## TINAGL1 – Tubulointerstitial nephritis antigen like 1 in Sus scrofa [A0A287ANT6]

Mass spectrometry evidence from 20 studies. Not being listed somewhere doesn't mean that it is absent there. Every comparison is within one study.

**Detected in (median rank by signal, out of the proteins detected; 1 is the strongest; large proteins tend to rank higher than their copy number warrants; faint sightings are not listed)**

- glomerulus — no. 150 of 1400 (1 study)
- artery — no. 350 of 2100 (1 study)
- heart left ventricle — no. 390 of 2400 (2 studies, 320 to 460)
- lung — no. 740 of 4600 (1 study)
- breast — no. 610 of 2200 (1 study)
- endometrium — no. 940 of 5100 (1 study)
- heart — no. 710 of 2400 (1 study)
- lung lower lobe — no. 830 of 3200 (1 study)
- lung upper lobe — no. 910 of 2900 (1 study)
- kidney — no. 1100 of 3300 (1 study)
- liver — no. 1900 of 5600 (1 study)
- anterior pituitary cells — no. 2300 of 6400 (1 study)
- pancreas — no. 2600 of 6500 (2 studies, 2100 to 3100)
- lung — no. 1600 of 2400 (1 study)
- left ventricle — no. 2600 of 5000 (1 study)
- longissimus dorsi muscle — no. 2900 of 5100 (1 study)
- right ventricle — no. 2900 of 5000 (1 study)
- caudate nucleus — no. 3200 of 5100 (1 study)
- pancreatic ductal organoids — no. 4800 of 8300 (1 study)

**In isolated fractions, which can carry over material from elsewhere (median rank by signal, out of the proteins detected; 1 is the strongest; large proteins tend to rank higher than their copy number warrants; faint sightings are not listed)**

- small intestine, extracellular matrix — no. 39 of 700 (1 study)
- stomach, extracellular matrix — no. 53 of 560 (1 study)
- stomach, decellularized extracellular matrix — no. 54 of 190 (1 study)
- small intestine, decellularized extracellular matrix — no. 76 of 320 (1 study)
- artery, decellularized extracellular matrix — no. 480 of 2400 (1 study)

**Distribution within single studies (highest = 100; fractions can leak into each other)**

- left ventricle 100, right ventricle 54, right atrium 16, left atrium 14

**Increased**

- 240 days vs 60 days of age, in backfat of Ningxiang barrow pigs: 1.6× (n=3)
- 360 days vs 60 days of age, in backfat of Ningxiang barrow pigs: 1.4× (n=3)

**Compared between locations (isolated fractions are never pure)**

- left atrium vs left ventricle, in heart tissue biopsies of pigs: 6.2× lower (n=3)
- right atrium vs right ventricle, in heart tissue biopsies of pigs: 3.4× lower (n=3)